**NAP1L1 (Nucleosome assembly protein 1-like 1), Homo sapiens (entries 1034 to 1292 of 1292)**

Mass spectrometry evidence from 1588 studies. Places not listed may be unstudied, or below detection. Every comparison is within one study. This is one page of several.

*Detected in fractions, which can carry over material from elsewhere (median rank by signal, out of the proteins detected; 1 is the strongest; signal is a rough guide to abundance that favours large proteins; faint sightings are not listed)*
U2OS cells, microtubule-enriched residue [#710 of 2800 (1 study)]
RS4;11 cells, cell surface [#690 of 2400 (1 study)]
SK-N-AS cells, plasma membrane [#950 of 4400 (1 study)]
U2OS cells, nucleus [#820 of 3100 (1 study)]
HEK293 cells, mitochondria [#790 of 2900 (3 studies, 320 to 960)]
HEK293 cells, chromatin [#990 of 4500 (1 study)]
cerebral cortex, microvessels [#1200 of 6100 (1 study)]
cancer-associated fibroblasts, culture medium [#970 of 4100 (1 study)]
PC-3 cells, membranes [#1000 of 4600 (1 study)]
HEK293 cells, Sarkosyl-soluble fraction [#890 of 3300 (1 study)]
HEK293T cells, microsomes [#1200 of 6400 (1 study)]
fibroblasts, organelles (Homo sapiens with Murine respirovirus) [#1300 of 6700 (1 study)]
induced pluripotent stem cells, mitochondria-enriched membranes [#950 of 3300 (1 study)]
HBEC34-KT cells, culture medium [#1200 of 5000 (1 study)]
HEK293F cells, microsomes [#1000 of 3500 (1 study)]
HEK293T cells, REEP5-positive ER membrane vesicles [#1000 of 3700 (1 study)]
AMO-1 cells, cell surface [#1000 of 3400 (1 study)]
fibroblasts, organelles [#1400 of 6700 (1 study)]
RPE1 cells, chromatin [#1300 of 4600 (1 study)]
retina, lysis buffer extract [#1300 of 4400 (1 study)]
retina, RIPA buffer extract [#1300 of 4600 (1 study)]

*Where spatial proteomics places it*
cytosol [U2OS cells, HFFF2 cells, HEK293 cells, SGBS preadipocytes, THP-1 cells, HaCaT cells, CFBE41o- cells, A549 cells]
cytoplasm [MRC-5 cells, fibroblasts]

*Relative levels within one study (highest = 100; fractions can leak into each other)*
kidney cancer cell lines 100, soft tissue cancer cell lines 86, haematopoietic and lymphoid cancer cell lines 83, urinary tract cancer cells 80, down to esophagus cancer cell lines 40
T47D cells 100, HCC1143 cells 78, MDA-MB-157 cells 77, CAL-51 cells 73, down to BT-20 cells 41
MDA-MB-231 cells 100, HCC1937 cells 64, BT-549 cells 60, SUM185PE cells 56, down to HCC2157 cells 38
induced pluripotent stem cells 100, neural progenitor cells 95, cortical neurons 32
hepatic stellate cells 100, liver sinusoidal endothelial cells 71, Kupffer cells 26, hepatocytes 5
RKO cells 100, induced pluripotent stem cells 75, HT-29 cells 50
REH cells cell surface 100, RS4;11 cells cell surface 68, SUP-B15 cells cell surface 54, TOM-1 cells cell surface 43, down to KOPN-8 cells cell surface 12
RS4;11 cells 100, Kasumi-1 cells 96, KG-1 cells 96, KG-1a cells 89, down to MM1 cells 21
SK-MEL-1 cells 100, SH-4 cells 54, RPMI-7951 cells 45, G-361 cells 39, down to SK-MEL-3 cells 31
COR-L24 cells 100, TT cells 30, KYSE-270 cells 25, SU.86.86 cells 21
PL45 cells 100, Hs 766T cells 79, MIA PaCa-2 cells 47, AsPC-1 cells 41
2102Ep cells 100, embryonic stem cells 86, foreskin fibroblasts 49
dorsal subventricular zone 100, medial ganglionic eminence 94, lateral ganglionic eminence 71, striatum 53, down to cerebral cortex 43
HFE cells 100, MKN cells 53, NUGC cells 30
fractions of trophectoderm stem cells: whole 100, extracellular vesicles 56, nanovesicles 11
adipocytes 100, stromal vascular fraction 28, white adipose tissue 26
HLE cells 100, HLF cells 85, PLC/PRF/5 cells 55, Huh7 cells 51, down to HepG2 cells 16
A431 cells 100, LPS141 cells 92, NCI-H1975 cells 88, BLM cells 85, down to MCF7 cells 36
lung cancer cell lines culture medium 100, pancreatic cancer cell lines culture medium 82, colorectal cancer cell lines culture medium 70, cancer-associated fibroblasts culture medium 54
PANC-1 cells 100, SW1990 cells 72, Panc 10.05 cells 65, HPAC cells 55, down to AsPC-1 cells 30
HLE cells 100, HLF cells 85, PLC/PRF/5 cells 55, PH5CM-LTb1 cells 52, down to HepG2 cells 16
PANC-1 cells 100, PANC-1 and stellate cell co-culture 76, pancreatic stellate cells 34
PANC-1 cells 100, PANC-1 and stellate cell co-culture 87, pancreatic stellate cells 16
SK-OV-3 cells 100, OVSAHO cells 72, JHOC-5 cells 66, ES-2 cells 63, down to IGROV1 cells 26
bone marrow reticulocytes 100, reticulocytes 39, red blood cells 26
K562 cells 100, NOMO-1 cells 58, MOLM-16 cells 49
MDA-MB-231 cells 100, BT-549 cells 52, MCF10A cells 28
fractions of aorta: anion exchange early peak 100, anion exchange late peak 32, whole extract 12
fractions of MDA-MB-231 cells: large extracellular vesicles 100, motile vesicles 36, blebbisomes 32, small extracellular vesicles 28

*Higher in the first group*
BRAF-inhibitor-resistant human A375R melanoma cells selected with PLX4032 | CR-1-31-B (10 nM, 36 h) vs DMSO | 1.6x (n=4)
primary human brain astrocytes cultured from healthy cortical tissue | SARS-CoV-2 infection vs mock | 1.4x (n=3)
primary B cells isolated from human peripheral blood and cultured | EBV infection (2 days) vs uninfected | 2.7x (n=3)
primary B cells isolated from human peripheral blood and cultured | EBV infection (4 days) vs uninfected | 1.6x (n=3)
primary B cells isolated from human peripheral blood and cultured | EBV infection (7 days) vs uninfected | 1.6x (n=3)
primary B cells isolated from human peripheral blood and cultured | EBV infection (14 days) vs uninfected | 1.5x (n=3)
primary B cells isolated from human peripheral blood and cultured | EBV infection (28 days) vs uninfected | 1.4x (n=3)
blood plasma fractions of elderly patients after depletion of abundant proteins | activated platelet-rich plasma vs platelet-poor plasma | 10x (n=32)
high-abundance-protein-depleted serum from adult humans | COVID-19 patients vs healthy controls | 1.4x (n=7)
human bone marrow reticulocytes vs human circulating reticulocytes isolated from peripheral blood | bone marrow (immature) reticulocytes vs circulating reticulocytes | 2.4x (n=4)
surgically resected breast tissue from patients with triple-negative breast cancer | triple-negative breast tumor vs matched adjacent non-tumor tissue | 1.6x (n=9)
human BT-549 breast cancer cells vs human MCF-10A breast epithelial cells | BT-549 triple-negative breast cancer cells vs non-tumorigenic MCF-10A cells | 1.8x (n=9)
human Calu-3 cells | SARS-CoV-2 infection (24 h) vs mock | 1.9x (n=3)
human CD8+ T cells isolated from peripheral blood | anti-CD3/CD28 activation with IL-2 (24 h) vs unstimulated | 2.9x (n=3)
primary chronic lymphocytic leukemia B cells from peripheral blood of patients, cultured ex vivo | 48 h after BCR stimulation vs before stimulation | 1.9x (n=6)
primary chronic lymphocytic leukemia B cells from peripheral blood of patients, cultured ex vivo | 96 h after BCR stimulation vs before stimulation | 1.8x (n=6)
colon tissue of patients with metastatic colorectal cancer | primary colorectal carcinoma vs normal adjacent mucosa | 2.1x (n=4)
colon tissue from colorectal cancer patients | colorectal cancer tumor vs adjacent normal tissue | 1.6x (n=45)
human HCC827 lung adenocarcinoma cells | gefitinib-resistant HCC827/GR vs parental HCC827 | 1.7x (n=3)
urea-soluble insoluble fraction of human HEK293 cells transfected with huntingtin exon 1 constructs | Httex1 72Q vs Httex1 16Q | 4.5x (n=3)
human HEK293T cells | miR-34a vs negative control siRNA | 1.3x (n=5)
lysosomes purified from human HEK293T cells | LYSET knockout vs wild type | 2.8x (n=3)
immature hepatocytes (day 16 of differentiation) derived from human embryonic stem cells | HNF4A DNA-binding domain deletion vs wild type, at day 16 | 1.6x (n=4)
human H9 embryonic stem cell-derived induced neurons at day 20 of differentiation | penta ER-phagy receptor knockout vs wild type | 1.5x (n=4)
laser-microdissected inner epidermis (excluding stratum corneum) of human skin biopsies | lesional psoriasis skin vs healthy control skin | 1.6x (n=8)
chronically BRAF-inhibitor adapted human K029A melanoma cells | pitavastatin (24 h) vs DMSO, in LacZ-expressing cells | 1.7x (n=3)
lysosomes isolated by Lyso-IP from human K562 CRISPRi cells (total lysosomal extract) | ATP6V1E1 knockdown vs non-targeting control | 1.7x (n=3)
formalin-fixed paraffin-embedded kidney transplant biopsies from patients | polyomavirus BK nephropathy vs stable graft function control | quantified only in BK nephropathy (n=5, technical repeats)
RNA-crosslinked protein interphase (OOPS) from human KU812 cells | RUNX1 depletion vs control | 1.5x (n=3)
liver tissue from patients with hepatocellular carcinoma | hepatocellular carcinoma tumor vs adjacent non-tumor tissue | 2.4x (n=124)
liver tissue of hepatocellular carcinoma patients | hepatocellular carcinoma tumor vs matched adjacent non-tumor tissue | 2.7x (n=8)
surgically resected lung tissue from lung adenocarcinoma patients | lung adenocarcinoma vs matched adjacent normal lung | 2x (n=22)
membrane proteins from human lung adenocarcinoma cell lines | CL1-5 cell line vs CL1-0 cell line | 1.6x (n=3)
human MDA-MB-231 breast cancer cells vs human MCF-10A breast epithelial cells | MDA-MB-231 triple-negative breast cancer cells vs non-tumorigenic MCF-10A cells | 3.6x (n=9)
human MM.1S multiple myeloma cells | E14 (1 µM, 18 h) vs DMSO | 1.5x (n=4)
monocyte-derived myeloid cells from healthy human blood donors | CAF-induced MDSC vs immature dendritic cells | 2.8x (n=3)
formalin-fixed paraffin-embedded pancreas tissue from people | acinar cell carcinoma vs normal | 2.2x (n=9)
formalin-fixed paraffin-embedded pancreas tissue from people | pancreatoblastoma vs normal | 3.9x (n=9)
formalin-fixed paraffin-embedded pancreas tissue from people | pancreatic ductal adenocarcinoma vs normal | 1.5x (n=9)
human induced pluripotent stem cell-derived retinal pigment epithelium monolayers | 12 h after enzymatic dissociation vs undissociated monolayer | 1.5x (n=3)
human induced pluripotent stem cell-derived retinal pigment epithelium monolayers | 48 h after enzymatic dissociation vs undissociated monolayer | 2x (n=3)
human SKBR3 cells | 10-fold excess cysteine vs complete medium (24 h) | 1.5x (n=3)
human SUM159 breast cancer cells | MZ1-resistant vs parental | 1.8x (n=4)
human wild-type THP-1 cells | PMA (24 h) vs untreated | 1.5x (n=4)
human U1 promonocytic cells latently infected with HIV-1 | prostratin vs untreated | 1.5x (n=3)
voided urine of symptomatic post-menopausal women | endometrial cancer vs symptomatic controls without cancer | 2.1x (n=49)

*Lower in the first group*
human 1BR3-hTERT immortalized fibroblasts | 6 Gy irradiation (48 h) vs untreated, in PBRM1 knockout cells | 1.4x (n=2)
human A549 cells | NS1 G184R vs NS1 G184 virus (dsRNA-binding mutant, F103/M106 background) | 1.6x (n=6)
human bone marrow-derived mesenchymal stromal cells expanded in culture | adipogenic differentiation (14 days) vs undifferentiated | 1.7x (n=5)
human cerebral organoids derived from stem cells | day 70 vs day 0 of differentiation | 1.3x (n=4)
human cerebral organoids derived from stem cells | day 120 vs day 0 of differentiation | 1.5x (n=4)
differentiated epithelial cells of human colon organoids grown in vitro vs stem cells of human colon organoids grown in vitro | differentiated cells vs stem cells | 1.6x (n=3)
cortical neurons differentiated from human induced pluripotent stem cells vs neural progenitor cells differentiated from human induced pluripotent stem cells | neurons vs neural progenitor cells | 3x (n=6)
10-week cortical organoids differentiated from human induced pluripotent stem cells vs human induced pluripotent stem cells (UCLiOO017-A-1 line) | cortical organoids (IDMA medium) vs undifferentiated iPSCs | 2.4x (n=3)
10-week cortical organoids differentiated from human induced pluripotent stem cells vs human induced pluripotent stem cells (UCLiOO017-A-1 line) | cortical organoids (BrainPhys medium) vs undifferentiated iPSCs | 3.6x (n=3)
cultured human cells | STM METTL3 inhibitor vs DMSO | 1.4x (n=4)
human neural stem cells differentiated in culture for 14 days vs human neural stem cells in culture | 14 days of differentiation (PBS) vs undifferentiated | 1.5x (n=3)
human neocortex-derived neuroepithelial stem cell cultures | 30 days of differentiation vs undifferentiated stem cells | 3.1x (n=3)
human neocortex-derived neuroepithelial stem cell cultures | 60 days of differentiation vs undifferentiated stem cells | 6.5x (n=3)
human neocortex-derived neuroepithelial stem cell cultures | 90 days of differentiation vs undifferentiated stem cells | 36x (n=3)
human neocortex-derived neuroepithelial stem cell cultures | 120 days of differentiation vs undifferentiated stem cells | 4.3x (n=2)
adipocytes differentiated in culture from stromal vascular fraction cells of human subcutaneous adipose tissue | rosiglitazone vs solvent control | 1.8x (n=7)
conditioned medium of human DiFi colorectal cancer cells | 3D bioreactor vs 2D plate culture, exomeres | 5.6x (n=3)
serum-free conditioned medium (secretome) of human DLD1 colorectal cancer cells | TXNIP knockout vs non-targeting control | 1.4x (n=3)
embryoid bodies differentiated from human HS980 embryonic stem cells vs human HS980 embryonic stem cells | embryoid body differentiation vs undifferentiated stem cells | 1.6x (n=3)
microdissected parenchymal regions of pancreas from pancreatic ductal adenocarcinoma patients | neoplastic parenchyma vs histologically healthy acinar parenchyma | 1.7x (n=9)
human HEK293 cells | MRPS27 knockout vs wild type | 2.6x (n=4)
human HEK293T cells | MG132 vs DMSO in cysteine-free medium | 1.6x (n=4)
CD34-positive hematopoietic stem cells from mobilized peripheral blood of healthy donors, expanded in vitro | 14 days on 2D polystyrene vs day 0 | 1.7x (n=4)
CD34-positive hematopoietic stem cells from mobilized peripheral blood of healthy donors, expanded in vitro | 14 days on 3D PDMS scaffolds vs day 0 | 2.1x (n=4)
human hematopoietic stem cells cultured ex vivo | day 11 vs day 7 of culture | 2.9x (n=4)
differentiated human HepaRG liver cells | 10 µM tebufenpyrad vs DMSO control, 24 h | 1.6x (n=3)
differentiated human HepaRG liver cells | 10 µM tebufenpyrad vs DMSO, 24 h | 1.6x (n=3)
human induced pluripotent stem cells undergoing hepatogenic differentiation | day 12 of HC3X differentiation vs day 0 undifferentiated | 2.8x (n=4)
human induced pluripotent stem cells undergoing hepatogenic differentiation | day 20 of HC3X differentiation vs day 0 undifferentiated | 4x (n=4)
human HFFF-TERT fibroblasts | MG132 (from 2 h after infection) vs no MG132, in vaccinia virus infection at 12 h | 1.4x (n=3)
human HL-60 acute myeloid leukemia cells | venetoclax-azacitidine resistant subline vs parental | 1.9x (n=4)
polysomes isolated from human Huh7 cells | poliovirus (4 h) vs mock | 2.2x (n=3)
induced hepatocytes differentiated from human iPSCs in culture vs human induced pluripotent stem cells | induced hepatocytes vs iPSCs, both control | 2.7x (n=5)
human hiPSC-derived Ngn2-induced neurons vs human hiPSCs | Ngn2-induced neurons (18 days) vs hiPSCs | 4x (n=2)
H9 human embryonic stem cells differentiating into induced neurons by NGN2 induction | day 4 vs day 0 of neuronal differentiation | 1.3x (n=2)
H9 human embryonic stem cells differentiating into induced neurons by NGN2 induction | day 12 vs day 0 of neuronal differentiation | 1.5x (n=2)
human iPSC-derived NGN2-induced glial-free excitatory neurons (igNeurons) differentiated from iPSCs | 9 days of differentiation vs undifferentiated iPSCs | 4.5x (n=3)
human iPSC-derived NGN2-induced glial-free excitatory neurons (igNeurons) differentiated from iPSCs | day 40 neurons vs undifferentiated iPSCs | 8.7x (n=3)
human iPSC-derived cells carrying doxycycline-inducible NGN2, cultured feeder-free | day 7 of neuronal induction vs undifferentiated iPSCs | 3.1x (n=3)
human iPSC-derived cells carrying doxycycline-inducible NGN2, cultured feeder-free | day 14 of neuronal induction vs undifferentiated iPSCs | 2.9x (n=3)
human iPSC-derived cardiomyocytes | day 60 vs day 5 of maturation, cTnC D65A mutant | 2.7x (n=3)
human induced pluripotent stem cells differentiated into keratinocytes in culture | day 17 of differentiation vs day 0 | 1.9x (n=5)
human KOLF2.1J iPSCs differentiated into neurons in culture | day 7 of neuronal differentiation vs undifferentiated iPSCs | 2.7x (n=5)
human KOLF2.1J iPSCs differentiated into neurons in culture | day 10 of neuronal differentiation vs undifferentiated iPSCs | 3.4x (n=5)
human KOLF2.1J iPSCs differentiated into neurons in culture | day 14 of neuronal differentiation vs undifferentiated iPSCs | 3.8x (n=5)
human KOLF2.1J iPSCs differentiated into neurons in culture | day 21 of neuronal differentiation vs undifferentiated iPSCs | 4x (n=5)
human KOLF2.1J iPSCs differentiated into neurons in culture | day 28 of neuronal differentiation vs undifferentiated iPSCs | 4.3x (n=5)
human NGN3-inducible iPSC-derived neurons (NGN3m line) differentiated in culture | day 5 vs day 3 of doxycycline-induced NGN3 differentiation | 1.5x (n=3)
human Ff-I01 iPSCs differentiated into hepatocyte-like cells in 2D culture | day 4 of differentiation vs day 0 iPSCs | 1.7x (n=2)
human Ff-I01 iPSCs differentiated into hepatocyte-like cells in 2D culture | day 7 of differentiation vs day 0 iPSCs | 3x (n=3)
human Ff-I01 iPSCs differentiated into hepatocyte-like cells in 2D culture | day 9 of differentiation vs day 0 iPSCs | 2.8x (n=3)
human Ff-I01 iPSCs differentiated into hepatocyte-like cells in 2D culture | day 11 of differentiation vs day 0 iPSCs | 3.2x (n=3); this study has 3 more such comparisons
human jejunal enteroids derived from adult stem cells | basal-out suspension culture vs Matrigel culture, both in differentiation medium for 6 days | 2x (n=4)
human jejunal enteroids derived from adult stem cells | apical-out suspension culture vs Matrigel culture, both in differentiation medium for 6 days | 2.9x (n=4)
human K562 cells with SNORD91A gene inactivated | PMA vs untreated, in SNORD91A-inactivated cells | 1.5x (n=4)
immortalized human KM155C25 skeletal muscle satellite cells | differentiation day 1 (24 h) vs proliferating myoblasts (day -1) | 1.3x (n=3)
immortalized human KM155C25 skeletal muscle satellite cells | differentiation day 2 (48 h) vs proliferating myoblasts (day -1) | 1.6x (n=3)
immortalized human KM155C25 skeletal muscle satellite cells | differentiation day 3 (72 h) vs proliferating myoblasts (day -1) | 2x (n=3)
immortalized human KM155C25 skeletal muscle satellite cells | differentiation day 4 (96 h) vs proliferating myoblasts (day -1) | 2.1x (n=3)
human LNCaP prostate cancer cells grown in 2D culture | apalutamide-resistant vs parental | 2.3x (n=3)
human LNCaP prostate cancer cells grown as 3D organoids in matrix | bicalutamide-resistant vs parental | 1.9x (n=4)
human LNCaP prostate cancer cells grown as 3D organoids in matrix | apalutamide-resistant vs parental | 2.5x (n=4)
human LNCaP cells grown in charcoal-stripped serum medium | 10 nM R1881 vs ethanol vehicle | 1.9x (n=3)
human LUHMES cells differentiated towards neurons in culture | day 15 of differentiation vs day 0, wild type | 2.4x (n=3)
human MDA-MB-231 breast cancer cells | palbociclib (7 days) vs DMSO, in serum-containing medium | 1.4x (n=2)
human MDA-MB-231 triple-negative breast cancer cells | radioresistant vs parental (radiosensitive) | 1.7x (n=3)
WHO grade I meningioma tumour tissue from patients | formalin-fixed paraffin-embedded vs fresh frozen preservation | 4.3x (n=8)
human MOLM-14 acute myeloid leukemia cells | 100 nM crenolanib vs DMSO control | 1.3x (n=3)
extracellular vesicles secreted by human MOLM-14 acute myeloid leukemia cells | 10 nM crenolanib plus 50 nM HPI-1 vs DMSO control | 1.3x (n=3)
human NB1 neuroblastoma cells | ALKAL2 with lorlatinib vs ALKAL2 alone, 24 h | 1.4x (n=2)
iPSC-derived neural stem cells from human donors | 3D neurosphere culture vs 2D monolayer culture | 1.9x (n=5)
pancreatic cells differentiated in vitro from human embryonic stem cell line HUES8 | day 59 duct-like organoids vs day 13 pancreatic progenitors | 1.7x (n=3)
conditioned medium of human pancreatic stellate cells | crenolanib vs PDGFB | 1.5x (n=3)
human PaTu-8902 pancreatic cancer cells | 5 uM brequinar (24 h) vs DMSO | 1.8x (n=3)
human PaTu-8902 pancreatic cancer cells | 500 nM brequinar (7 days) vs DMSO | 2x (n=3)
human PaTu-8902 pancreatic cancer cells | 5 uM brequinar (7 days) vs DMSO | 2.3x (n=3)
human ReNcell neural stem cells differentiated into neurons | day 3 vs day 0 of neuronal induction, 2D culture | 1.6x (n=2)
human ReNcell neural stem cells differentiated into neurons | day 8 vs day 0 of neuronal induction, 2D culture | 1.9x (n=2)
human ReNcell neural stem cells differentiated into neurons | day 18 vs day 0 of neuronal induction, 2D culture | 2x (n=2)
human ReNcell neural stem cells differentiated into neurons | day 3 vs day 0 of neuronal induction, 3D culture | 1.4x (n=2); this study has 2 more such comparisons
human SH-SY5Y neuroblastoma cells | retinoic acid (7 days) vs vehicle | 1.7x (n=3)
human SH-SY5Y neuroblastoma cells | differentiated vs undifferentiated, wild type | 1.7x (n=3)
human SH-SY5Y neuroblastoma cells | FT671 vs DMSO, undifferentiated | 1.5x (n=3)
human SH-SY5Y neuroblastoma cells | retinoic acid in 10% FBS for 6 days vs undifferentiated | 2x (n=3)
human SH-SY5Y neuroblastoma cells | retinoic acid then retinoic acid plus TPA in 10% FBS for 6 days vs undifferentiated | 1.9x (n=3)
human SH-SY5Y neuroblastoma cells | retinoic acid in 3% FBS for 6 days vs undifferentiated | 2.2x (n=3)
human SH-SY5Y neuroblastoma cells | retinoic acid then retinoic acid plus TPA in 3% FBS for 6 days vs undifferentiated | 1.7x (n=3)
human SH-SY5Y neuroblastoma cells | differentiation for 10 days vs undifferentiated, wild type | 1.6x (n=3)
full-thickness skin biopsies from leg wounds of healthy older adults | 2 days after wounding vs 1 day after wounding | 1.5x (n=14)
human SKOV3-IP1 ovarian cancer cells | 500 nM decitabine vs untreated | 2.8x (n=3)
sonicate fluid from arthroplasty components removed at revision surgery from people | periprosthetic joint infection vs non-infectious arthroplasty failure | 1.8x (n=24)
human SW1222 colorectal cancer cells | hypoxia vs normoxia, both at pH 6.4 | 1.7x (n=3)
human SW620 colorectal adenocarcinoma cells vs human SW480 colorectal adenocarcinoma cells | SW620 vs SW480 cells | 1.4x (n=3)
intact dorsal forebrain-enriched telencephalic organoids grown from human H9 embryonic stem cells | day 90 vs day 60 | 1.5x (n=3)
formalin-fixed paraffin-embedded testis biopsies from men with azoospermia | Sertoli cell only syndrome vs obstructive azoospermia with normal spermatogenesis | 1.8x (n=9)
human WaGa Merkel cell carcinoma cells | TA shRNA knockdown vs no knockdown, both with doxycycline for 9 days | 2.8x (n=3)
human WaGa Merkel cell carcinoma cells | TA shRNA knockdown vs wild type (10 days) | 2x (n=3)

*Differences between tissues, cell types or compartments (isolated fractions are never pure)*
Homo sapiens | embryonal carcinoma cells vs foreskin fibroblasts | 2.1x higher (n=3)
Homo sapiens | primary adipocytes vs stromal vascular fraction | 3.7x higher (n=7)
guanidine-HCl extracts of thoracic aortic aneurysm tissue from patients | anion exchange late peak vs protein extract | 2.4x higher (n=3)
guanidine-HCl extracts of thoracic aortic aneurysm tissue from patients | anion exchange early peak vs protein extract | 8.7x higher (n=3)
guanidine-HCl extracts of thoracic aortic aneurysm tissue from patients | anion exchange late peak vs early peak | 3.5x lower (n=3)
Homo sapiens ascites | EV-rich SEC fraction vs bulk protein SEC fraction | 3.9x higher (n=12)
extracellular vesicles isolated by density gradient from postmortem brain tissue of individuals with Alzheimer's disease | density fraction 4 (endo-lysosomal-enriched EVs) vs fraction 1 (plasma membrane-enriched EVs) | 2.8x higher (n=8)
extracellular vesicles isolated by density gradient from postmortem brain tissue of individuals with Alzheimer's disease | density fraction 8 vs fraction 1 | 6x higher (n=5)
Homo sapiens cardiac progenitor cells extracellular vesicles | P2 subpopulation vs unfractionated bulk sEVs | 1.7x lower (n=4)
Homo sapiens CD4+ T cells | nucleus vs cytosol, resting cells | 3.9x lower (n=3)
Homo sapiens CD4+ T cells | membrane/organelle fraction vs cytosol, resting cells | 3x lower (n=3)
cortical brain tissue of healthy adult humans | isolated cerebral vessels vs bulk cortical tissue | 3.4x lower (n=4)
FACS-sorted cells from human cerebral organoids carrying a DCX-YFP reporter | DCX-YFP high vs DCX-YFP negative cells, time point 1 | 2.6x lower (n=3)
microdissected layers of human developing neocortex | cortical plate vs ventricular zone | 3.6x lower (n=4, technical repeats)
Homo sapiens cultured cells | nucleus vs cytoplasm in mock-infected cells | 2.4x lower (n=4)
conditioned medium of human DiFi colorectal cancer cells | exomeres vs extracellular vesicle pellet, 2D culture | 4.9x higher (n=3)
formalin-fixed paraffin-embedded mid-gestation human fetal brain tissue (14-16 gestational weeks) | dorsal subventricular zone vs cerebral cortex | 2.3x higher (n=6)
Homo sapiens | embryonic stem cells vs foreskin fibroblasts | 1.7x higher (n=3)
Homo sapiens | fibroblasts vs embryonic stem cells | 1.9x lower (n=3)
Homo sapiens | fibroblasts vs iPSCs | 1.4x lower (n=3)
Homo sapiens | foreskin fibroblasts vs H9 embryonic stem cells | 1.5x lower (n=3)
Homo sapiens | foreskin fibroblasts vs HS980 embryonic stem cells | 1.5x lower (n=3)
Homo sapiens | immortalized HCMEC/D3 cells vs primary HBMVEC | 1.5x higher (n=3)
Homo sapiens HEK293F cells | nuclear fraction vs cytoplasmic fraction | 4.9x lower (n=4)
Homo sapiens | hepatic stellate cells vs hepatocytes | 21x higher (n=3)
Homo sapiens | HepG2 cells vs PH5CH hepatocytes | 2.5x lower (n=3)
Homo sapiens | HLE cells vs PH5CH hepatocytes | 2.1x higher (n=3)
Homo sapiens | HT-29 cells vs iPSCs | 1.5x lower (n=3)
Homo sapiens iPSC-derived cortical neurons | neurites vs somata, wild-type ZNF804A | 1.5x higher (n=5)
Homo sapiens | KURAMOCHI vs OVSAHO cells | 2x lower (n=6)
Homo sapiens | liver sinusoidal endothelial cells vs hepatocytes | 14x higher (n=3)
Homo sapiens | low-density vs normal-density neutrophils, both after surgery | 3.6x higher (n=4)
Homo sapiens | MCF-7 vs HEK293 cells | 1.7x lower (n=3)
Homo sapiens | hSYN1::dTomato+ neurons vs SOX2::EGFP+ progenitors at day 40 | 2.1x lower (n=3)
Homo sapiens | hSYN1::dTomato+ neurons vs SOX2::EGFP+ progenitors at day 60 | 1.9x lower (n=3)
Homo sapiens | hSYN1::dTomato+ neurons vs SOX2::EGFP+ progenitors at day 90 | 1.9x lower (n=3)
Homo sapiens | hSYN1::dTomato+ neurons vs SOX2::EGFP+ progenitors at day 120 | 1.6x lower (n=3)
Homo sapiens | stroma vs tumor epithelium | 1.5x higher (n=15)
Homo sapiens | RKO cells vs iPSCs | 1.3x higher (n=3)
Homo sapiens | SCC-25 cells vs HSC-6 cells | 3.2x lower (n=3)
Homo sapiens | skull vs vertebra | 1.6x lower (n=15)
Homo sapiens | subacromial bursa vs supraspinatus tendon | 1.4x lower (n=7)
human SW480 colorectal cancer cells | small extracellular vesicles vs cell lysate | 2.6x lower (n=3)
human SW480 colorectal cancer cells | large extracellular vesicles vs cell lysate | 2x lower (n=3)
human SW620 colorectal cancer cells | small extracellular vesicles vs cell lysate | 1.7x lower (n=3)
Homo sapiens trophectoderm stem cells | extruded nanovesicles vs whole cell lysate | 8.5x lower (n=5)
Homo sapiens trophectoderm stem cells | extracellular vesicles vs whole cell lysate | 1.5x lower (n=6)

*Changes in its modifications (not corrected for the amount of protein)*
S10 phosphorylation (P55209): human Jurkat T cells | activation for 6 h vs unstimulated | 2.5x lower (n=3)
S10 phosphorylation (P55209): human retinal pigment epithelial cells | USP7 inhibitor (2 h) vs untreated | 1.3x higher (n=3)
S10 phosphorylation (P55209): human retinal pigment epithelial cells | USP7 inhibitor (4 h) vs untreated | 2x higher (n=2)
S10 phosphorylation (P55209): human retinal pigment epithelial cells | okadaic acid vs untreated | 6.4x higher (n=3)
S69 phosphorylation (P55209): human BL-2 Burkitt lymphoma cells | 30 min anti-IgM stimulation vs unstimulated, both with DMSO solvent | 1.9x higher (n=2)
S69 phosphorylation (P55209): human D425 medulloblastoma cells | Prostetin (250 nM, 1 h) vs DMSO, both stimulated with bFGF | 1.4x lower (n=3)
S69 phosphorylation (P55209): human retinal pigment epithelial cells | okadaic acid vs untreated | 3.6x higher (n=3)
T39 phosphorylation (P55209): human BT-474 cells | 10% serum (10 min) vs untreated | 2.7x lower (n=4)
T39 phosphorylation (P55209): human DLD-1 cells | 10% serum (10 min) vs untreated | 1.5x lower (n=4)
T62 phosphorylation (P55209): human BL-2 Burkitt lymphoma cells | 30 min anti-IgM stimulation vs unstimulated, both with DMSO solvent | 1.4x lower (n=2)
T62 phosphorylation (P55209): human retinal pigment epithelial cells | okadaic acid vs untreated | 2x higher (n=3)
T62 phosphorylation (P55209): human RPE1 epithelial cells | DYRK1B-SFB overexpression (doxycycline, 36 h) vs DYRK1B control line | 5.7x higher (n=2)
T62 phosphorylation (P55209): human RPE-1 retinal pigment epithelial cells | DYRK1A(WT)-SFB overexpression vs parental | 2.5x higher (n=4)
T62 phosphorylation (P55209): human RPE-1 retinal pigment epithelial cells | kinase-dead DYRK1A(K188R)-SFB vs wild-type DYRK1A-SFB overexpression | 2.8x lower (n=4)
T62 phosphorylation (P55209): human pluripotent stem cells differentiating into cerebral organoids | 4 days vs 0 min of differentiation | 1.7x higher (n=4)
T62 phosphorylation (P55209): human pluripotent stem cells differentiating into cerebral organoids | 8 days vs 0 min of differentiation | 2x higher (n=4)
T62 phosphorylation (P55209): human SW837 colorectal cancer cells | MRTX1257 (72 h) vs DMSO | 1.5x lower (n=4)